Title: DNA-directed RNA polymerase subunit beta (rpoC) in Rhizobium favelukesii

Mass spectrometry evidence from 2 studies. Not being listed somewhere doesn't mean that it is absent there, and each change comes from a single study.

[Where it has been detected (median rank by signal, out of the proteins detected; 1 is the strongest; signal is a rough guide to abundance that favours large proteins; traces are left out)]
• cultured cells | #85 of 3300 (1 study)

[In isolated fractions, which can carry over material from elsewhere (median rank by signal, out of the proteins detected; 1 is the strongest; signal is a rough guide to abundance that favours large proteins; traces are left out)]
• cultured cells, membranes | #4 of 2800 (1 study)
• cultured cells, cytosol | #33 of 1800 (1 study)
• cultured cells, culture medium | #200 of 1000 (1 study)